Title: NCU06105 (ADP-ribosylation factor-binding protein GGA1) in Neurospora crassa

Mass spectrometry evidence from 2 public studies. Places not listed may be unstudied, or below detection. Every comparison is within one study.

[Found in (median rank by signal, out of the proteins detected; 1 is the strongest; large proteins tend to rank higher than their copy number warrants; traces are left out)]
mycelium	#880 of 3600 (1 study)
conidia	#900 of 3600 (1 study)
cultured cells	#1600 of 3600 (1 study)